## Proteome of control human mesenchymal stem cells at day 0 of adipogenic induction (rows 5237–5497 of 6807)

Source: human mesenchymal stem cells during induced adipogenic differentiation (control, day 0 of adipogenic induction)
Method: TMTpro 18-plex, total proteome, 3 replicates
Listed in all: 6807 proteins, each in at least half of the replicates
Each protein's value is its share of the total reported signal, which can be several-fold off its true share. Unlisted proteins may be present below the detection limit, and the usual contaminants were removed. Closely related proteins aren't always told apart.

Fermitin family homolog 1 (FERMT1) [24 ppm]
Angiomotin-like protein 2 (AMOTL2) [24 ppm]
tRNA-dihydrouridine(20) synthase [NAD(P)+]-like (DUS2) [24 ppm]
Dickkopf-related protein 1 (DKK1) [24 ppm]
Histone PARylation factor 1 (HPF1) [24 ppm]
Structure-specific endonuclease subunit SLX4 (SLX4) [24 ppm]
Centrosomal protein of 57 kDa (CEP57) [24 ppm]
Adhesion G protein-coupled receptor L2 (ADGRL2) [24 ppm]
Oxysterol-binding protein-related protein 2 (OSBPL2) [24 ppm]
Mothers against decapentaplegic homolog 4 (SMAD4) [24 ppm]
Major prion protein (PRNP) [24 ppm]
E3 ubiquitin-protein ligase HACE1 (HACE1) [24 ppm]
FAS-associated factor 1 (FAF1) [24 ppm]
Distal membrane-arm assembly complex protein 2 (DMAC2) [24 ppm]
Transcription termination factor 2 (TTF2) [24 ppm]
ADP-ribosylation factor 4 (ARF4) [24 ppm]
Cyclic AMP-responsive element-binding protein 1 (CREB1) [24 ppm]
ADP-ribosylation factor 1 (ARF1) [24 ppm]
Dynein light chain 2, cytoplasmic (DYNLL2) [24 ppm]
Uncharacterized protein C6orf47 (C6orf47) [24 ppm]
Short-chain specific acyl-CoA dehydrogenase, mitochondrial (ACADS) [24 ppm]
Protein-lysine N-trimethyltransferase SMYD5 (SMYD5) [24 ppm]
Iron-sulfur cluster assembly 2 homolog, mitochondrial (ISCA2) [24 ppm]
Vesicle-associated membrane protein 2 (VAMP2) [24 ppm]
MAP3K12-binding inhibitory protein 1 (MBIP) [24 ppm]
Metallothionein-1A (MT1A) [24 ppm]
TIP41-like protein (TIPRL) [24 ppm]
LIM and senescent cell antigen-like-containing domain protein 4 (LIMS4) [24 ppm]
Alpha-galactosidase A (GLA) [24 ppm]
Protein TFG (TFG) [24 ppm]
Guanine nucleotide-binding protein G(I)/G(S)/G(O) subunit gamma-7 (GNG7) [24 ppm]
Adipogenesis regulatory factor (ADIRF) [24 ppm]
Dihydropyrimidine dehydrogenase [NADP(+)] (DPYD) [24 ppm]
Protein NEDD1 (NEDD1) [24 ppm]
Protein bicaudal D homolog 1 (BICD1) [24 ppm]
Mitochondrial outer membrane protein SLC25A46 (SLC25A46) [24 ppm]
Glutamyl-tRNA(Gln) amidotransferase subunit C, mitochondrial (GATC) [24 ppm]
Sorting nexin-18 (SNX18) [24 ppm]
G1/S-specific cyclin-D1 (CCND1) [23 ppm]
Microtubule-associated serine/threonine-protein kinase 2 (MAST2) [23 ppm]
AMP deaminase 3 (AMPD3) [23 ppm]
Glycylpeptide N-tetradecanoyltransferase 2 (NMT2) [23 ppm]
Transmembrane and coiled-coil domain-containing protein 3 (TMCO3) [23 ppm]
Transmembrane protein 11, mitochondrial (TMEM11) [23 ppm]
Polyadenylate-binding protein-interacting protein 1 (PAIP1) [23 ppm]
Tyrosine-protein phosphatase non-receptor type 14 (PTPN14) [23 ppm]
E3 ubiquitin-protein transferase MAEA (MAEA) [23 ppm]
Adenosine deaminase (ADA) [23 ppm]
Sedoheptulokinase (SHPK) [23 ppm]
Histone-lysine N-methyltransferase, H3 lysine-36 specific (NSD1) [23 ppm]
Alpha-crystallin B chain (CRYAB) [23 ppm]
Sodium-dependent phosphate transporter 1 (SLC20A1) [23 ppm]
Proteasome assembly chaperone 2 (PSMG2) [23 ppm]
GRB10-interacting GYF protein 1 (GIGYF1) [23 ppm]
Protocadherin gamma-C3 (PCDHGC3) [23 ppm]
tRNA selenocysteine 1-associated protein 1 (TRNAU1AP) [23 ppm]
Cyclin-K (CCNK) [23 ppm]
RNA-binding motif, single-stranded-interacting protein 3 (RBMS3) [23 ppm]
Serum amyloid A-1 protein (SAA1) [23 ppm]
Zinc finger and BTB domain-containing protein 7A (ZBTB7A) [23 ppm]
BAG family molecular chaperone regulator 1 (BAG1) [23 ppm]
Arylamine N-acetyltransferase 1 (NAT1) [23 ppm]
LRRN4 C-terminal-like protein (LRRN4CL) [23 ppm]
Rab9 effector protein with kelch motifs (RABEPK) [23 ppm]
Guanine nucleotide exchange factor VAV2 (VAV2) [23 ppm]
LIM domain kinase 2 (LIMK2) [23 ppm]
Plexin-C1 (PLXNC1) [23 ppm]
RELT-like protein 1 (RELL1) [23 ppm]
Prostaglandin E synthase (PTGES) [23 ppm]
IQ calmodulin-binding motif-containing protein 1 (IQCB1) [23 ppm]
DNA-directed RNA polymerase I subunit RPA34 (POLR1G) [23 ppm]
F-actin-uncapping protein LRRC16A (CARMIL1) [23 ppm]
Dehydrodolichyl diphosphate synthase complex subunit DHDDS (DHDDS) [23 ppm]
Protein farnesyltransferase/geranylgeranyltransferase type-1 subunit alpha (FNTA) [23 ppm]
DENN domain-containing protein 4B (DENND4B) [23 ppm]
Ribonuclease H1 (RNASEH1) [23 ppm]
Centrosomal protein of 152 kDa (CEP152) [23 ppm]
Breast cancer type 1 susceptibility protein (BRCA1) [23 ppm]
Multiple myeloma tumor-associated protein 2 (MMTAG2) [23 ppm]
Prostamide/prostaglandin F synthase (PRXL2B) [23 ppm]
C-myc promoter-binding protein (DENND4A) [23 ppm]
FERM domain-containing protein 6 (FRMD6) [23 ppm]
Telomeric repeat-binding factor 2-interacting protein 1 (TERF2IP) [23 ppm]
Activated CDC42 kinase 1 (TNK2) [23 ppm]
Transmembrane protein 120A (TMEM120A) [23 ppm]
Platelet-derived growth factor receptor-like protein (PDGFRL) [23 ppm]
ATPase PAAT (PAAT) [23 ppm]
Rab proteins geranylgeranyltransferase component A 1 (CHM) [23 ppm]
Ras-related protein Rab-33B (RAB33B) [23 ppm]
Neurogenic locus notch homolog protein 1 (NOTCH1) [23 ppm]
Male-specific lethal 1 homolog (MSL1) [23 ppm]
Bis(5'-nucleosyl)-tetraphosphatase [asymmetrical] (NUDT2) [23 ppm]
Serine protease HTRA3 (HTRA3) [23 ppm]
Glutamate dehydrogenase 2, mitochondrial (GLUD2) [23 ppm]
Transcription elongation factor A protein 3 (TCEA3) [23 ppm]
Serine/threonine-protein kinase VRK1 (VRK1) [23 ppm]
Transmembrane and ubiquitin-like domain-containing protein 1 (TMUB1) [23 ppm]
Sorting nexin-19 (SNX19) [23 ppm]
Regulator of nonsense transcripts 3B (UPF3B) [23 ppm]
Ubiquitin-protein ligase E3B (UBE3B) [23 ppm]
P2X purinoceptor 4 (P2RX4) [23 ppm]
14-3-3 protein sigma (SFN) [23 ppm]
Serine/threonine-protein kinase LMTK2 (LMTK2) [23 ppm]
Ribosomal oxygenase 2 (RIOX2) [23 ppm]
RING finger and CHY zinc finger domain-containing protein 1 (RCHY1) [23 ppm]
E3 ubiquitin-protein ligase MGRN1 (MGRN1) [23 ppm]
Platelet-activating factor acetylhydrolase IB subunit alpha2 (PAFAH1B2) [23 ppm]
Oligosaccharyltransferase complex subunit OSTC (OSTC) [23 ppm]
Ankyrin repeat domain-containing protein SOWAHC (SOWAHC) [23 ppm]
ARF GTPase-activating protein GIT2 (GIT2) [23 ppm]
Phosphatidylinositol 4-kinase alpha (PI4KA) [23 ppm]
Serine/threonine-protein kinase TBK1 (TBK1) [23 ppm]
AN1-type zinc finger protein 1 (ZFAND1) [23 ppm]
Deoxyribonuclease-1-like 1 (DNASE1L1) [22 ppm]
FYVE, RhoGEF and PH domain-containing protein 1 (FGD1) [22 ppm]
Neurofilament light polypeptide (NEFL) [22 ppm]
Geranylgeranyl transferase type-2 subunit beta (RABGGTB) [22 ppm]
COMM domain-containing protein 6 (COMMD6) [22 ppm]
UDP-N-acetylglucosamine transferase subunit ALG13 (ALG13) [22 ppm]
Telomere length regulation protein TEL2 homolog (TELO2) [22 ppm]
Abscission/NoCut checkpoint regulator (ZFYVE19) [22 ppm]
Cyclic AMP-dependent transcription factor ATF-6 alpha (ATF6) [22 ppm]
Mitochondrial inner membrane protease subunit 1 (IMMP1L) [22 ppm]
Transcription initiation factor TFIID subunit 4 (TAF4) [22 ppm]
Tyrosine-protein phosphatase non-receptor type 9 (PTPN9) [22 ppm]
HAUS augmin-like complex subunit 1 (HAUS1) [22 ppm]
Histone-lysine N-methyltransferase 2B (KMT2B) [22 ppm]
Ephexin-1 (NGEF) [22 ppm]
Cell division cycle-associated protein 3 (CDCA3) [22 ppm]
Spindle assembly abnormal protein 6 homolog (SASS6) [22 ppm]
Transcription initiation factor TFIID subunit 9 (TAF9) [22 ppm]
ADP-ribosylation factor-like protein 6-interacting protein 4 (ARL6IP4) [22 ppm]
Ribonuclease P protein subunit p40 (RPP40) [22 ppm]
E3 ubiquitin-protein ligase UBR3 (UBR3) [22 ppm]
E3 ubiquitin ligase TRAF3IP2 (TRAF3IP2) [22 ppm]
Protein-tyrosine sulfotransferase 2 (TPST2) [22 ppm]
Glycerophosphodiester phosphodiesterase 1 (GDE1) [22 ppm]
Bone morphogenetic protein receptor type-2 (BMPR2) [22 ppm]
Solute carrier organic anion transporter family member 3A1 (SLCO3A1) [22 ppm]
Glycogenin-1 (GYG1) [22 ppm]
Kinesin-associated protein 3 (KIFAP3) [22 ppm]
Transcription factor AP-4 (TFAP4) [22 ppm]
Signal transducer and activator of transcription 5B (STAT5B) [22 ppm]
ATP-binding cassette sub-family D member 2 (ABCD2) [22 ppm]
RNA-binding protein 4B (RBM4B) [22 ppm]
Glucosamine-6-phosphate deaminase 1 (GNPDA1) [22 ppm]
Adhesion G protein-coupled receptor E2 (ADGRE2) [22 ppm]
Probable proline--tRNA ligase, mitochondrial (PARS2) [22 ppm]
TGF-beta receptor type-1 (TGFBR1) [22 ppm]
Interleukin-1 receptor-associated kinase 4 (IRAK4) [22 ppm]
Ribose-phosphate pyrophosphokinase 2 (PRPS2) [22 ppm]
Hepatoma-derived growth factor-related protein 3 (HDGFL3) [22 ppm]
Splicing factor 3B subunit 4 (SF3B4) [22 ppm]
Phosphoribosyl pyrophosphate synthase-associated protein 2 (PRPSAP2) [22 ppm]
Sushi, nidogen and EGF-like domain-containing protein 1 (SNED1) [22 ppm]
Laminin subunit beta-4 (LAMB4) [22 ppm]
Regulator of G-protein signaling 10 (RGS10) [22 ppm]
3-oxoacyl-[acyl-carrier-protein] synthase, mitochondrial (OXSM) [22 ppm]
AP-4 complex accessory subunit Tepsin (TEPSIN) [22 ppm]
Thy-1 membrane glycoprotein (THY1) [22 ppm]
E3 ubiquitin-protein ligase TRAF7 (TRAF7) [22 ppm]
Mitochondrial ornithine transporter 1 (SLC25A15) [22 ppm]
Coiled-coil-helix-coiled-coil-helix domain-containing protein 5 (CHCHD5) [22 ppm]
Zinc finger protein Rlf (RLF) [22 ppm]
Transmembrane protein 177 (TMEM177) [22 ppm]
Integrin alpha-4 (ITGA4) [22 ppm]
PDZ and LIM domain protein 3 (PDLIM3) [22 ppm]
Katanin p60 ATPase-containing subunit A1 (KATNA1) [22 ppm]
UPF0449 protein C19orf25 (C19orf25) [22 ppm]
Low-density lipoprotein receptor-related protein 1B (LRP1B) [22 ppm]
TATA-box-binding protein (TBP) [22 ppm]
Nectin-1 (NECTIN1) [22 ppm]
5'-AMP-activated protein kinase subunit gamma-1 (PRKAG1) [22 ppm]
Tumor protein p53-inducible protein 11 (TP53I11) [22 ppm]
Telomerase-binding protein EST1A (SMG6) [22 ppm]
N-alpha-acetyltransferase 40 (NAA40) [22 ppm]
Calcium/calmodulin-dependent protein kinase type II subunit gamma (CAMK2G) [22 ppm]
Tripartite motif-containing protein 2 (TRIM2) [22 ppm]
5-formyltetrahydrofolate cyclo-ligase (MTHFS) [22 ppm]
Coatomer subunit zeta-2 (COPZ2) [22 ppm]
Ras-related protein Rap-2c (RAP2C) [22 ppm]
Divergent protein kinase domain 2A (DIPK2A) [22 ppm]
Sterol regulatory element-binding protein cleavage-activating protein (SCAP) [22 ppm]
Voltage-dependent calcium channel beta subunit-associated regulatory protein (CBARP) [22 ppm]
Zinc finger protein 324A (ZNF324) [22 ppm]
Pirin (PIR) [22 ppm]
Cerebral cavernous malformations 2 protein (CCM2) [22 ppm]
Serine/threonine-protein phosphatase 6 regulatory ankyrin repeat subunit B (ANKRD44) [21 ppm]
A-kinase anchor protein 10, mitochondrial (AKAP10) [21 ppm]
Coagulation factor XIII A chain (F13A1) [21 ppm]
Apolipoprotein L1 (APOL1) [21 ppm]
Protein-tyrosine kinase 6 (PTK6) [21 ppm]
Transcription factor JunD (JUND) [21 ppm]
Caspase recruitment domain-containing protein 19 (CARD19) [21 ppm]
Mothers against decapentaplegic homolog 5 (SMAD5) [21 ppm]
Centromere protein V (CENPV) [21 ppm]
Adhesion G protein-coupled receptor L4 (ADGRL4) [21 ppm]
Replication factor C subunit 2 (RFC2) [21 ppm]
Sodium-dependent multivitamin transporter (SLC5A6) [21 ppm]
OCIA domain-containing protein 2 (OCIAD2) [21 ppm]
COMM domain-containing protein 5 (COMMD5) [21 ppm]
2-(3-amino-3-carboxypropyl)histidine synthase subunit 1 (DPH1) [21 ppm]
Coiled-coil and C2 domain-containing protein 2A (CC2D2A) [21 ppm]
Nuclear factor 1 X-type (NFIX) [21 ppm]
RILP-like protein 1 (RILPL1) [21 ppm]
Damage-control phosphatase ARMT1 (ARMT1) [21 ppm]
Large ribosomal subunit protein mL54 (MRPL54) [21 ppm]
Mitochondrial import inner membrane translocase subunit Tim17-B (TIMM17B) [21 ppm]
BRO1 domain-containing protein BROX (BROX) [21 ppm]
Small ubiquitin-related modifier 4 (SUMO4) [21 ppm]
Serine/threonine-protein kinase PAK 1 (PAK1) [21 ppm]
Transcription factor RelB (RELB) [21 ppm]
IQ motif and SEC7 domain-containing protein 2 (IQSEC2) [21 ppm]
Signal peptide peptidase-like 2B (SPPL2B) [21 ppm]
AT-rich interactive domain-containing protein 5B (ARID5B) [21 ppm]
Volume-regulated anion channel subunit LRRC8E (LRRC8E) [21 ppm]
Transcription factor Jun (JUN) [21 ppm]
Intraflagellar transport protein 20 homolog (IFT20) [21 ppm]
Transcription initiation factor TFIID subunit 2 (TAF2) [21 ppm]
SID1 transmembrane family member 2 (SIDT2) [21 ppm]
Protein ARK2N (ARK2N) [21 ppm]
Zinc finger protein 436 (ZNF436) [21 ppm]
Zinc finger protein 518B (ZNF518B) [21 ppm]
Pleckstrin homology domain-containing family A member 8 (PLEKHA8) [21 ppm]
Ragulator complex protein LAMTOR3 (LAMTOR3) [21 ppm]
EVI5-like protein (EVI5L) [21 ppm]
C-type lectin domain family 11 member A (CLEC11A) [21 ppm]
5-azacytidine-induced protein 2 (AZI2) [21 ppm]
T-complex protein 11-like protein 1 (TCP11L1) [21 ppm]
WAS/WASL-interacting protein family member 2 (WIPF2) [21 ppm]
Adenylate cyclase type 9 (ADCY9) [21 ppm]
Dynamin-3 (DNM3) [21 ppm]
Ankyrin repeat domain-containing protein 12 (ANKRD12) [21 ppm]
UPF0461 protein C5orf24 (C5orf24) [21 ppm]
NEDD8-conjugating enzyme UBE2F (UBE2F) [21 ppm]
DNA helicase MCM8 (MCM8) [21 ppm]
Dynactin subunit 6 (DCTN6) [21 ppm]
Heme-binding protein 2 (HEBP2) [21 ppm]
Glucoside xylosyltransferase 1 (GXYLT1) [21 ppm]
tRNA (guanine-N(7)-)-methyltransferase (METTL1) [21 ppm]
HIRA-interacting protein 3 (HIRIP3) [21 ppm]
RING1 and YY1-binding protein (RYBP) [21 ppm]
Collagen alpha-1(XIII) chain (COL13A1) [21 ppm]
Retinoblastoma-like protein 1 (RBL1) [21 ppm]
Growth factor receptor-bound protein 2 (GRB2) [21 ppm]
ORM1-like protein 2 (ORMDL2) [21 ppm]
Cilia- and flagella-associated protein 20 (CFAP20) [21 ppm]
Rho GTPase-activating protein 26 (ARHGAP26) [21 ppm]
Nuclear receptor coactivator 6 (NCOA6) [21 ppm]
DNA mismatch repair protein Mlh3 (MLH3) [21 ppm]
TSC22 domain family protein 1 (TSC22D1) [21 ppm]
Nucleolar protein 12 (NOL12) [21 ppm]
E3 SUMO-protein ligase ZNF451 (ZNF451) [21 ppm]
Non-receptor tyrosine-protein kinase TYK2 (TYK2) [21 ppm]
Zinc finger protein 330 (ZNF330) [21 ppm]
Pannexin-1 (PANX1) [21 ppm]
Cyclin-H (CCNH) [21 ppm]
Bromodomain-containing protein 1 (BRD1) [21 ppm]
R3H domain-containing protein 4 (R3HDM4) [21 ppm]
Cytohesin-2 (CYTH2) [21 ppm]
Double-stranded RNA-binding protein Staufen homolog 2 (STAU2) [21 ppm]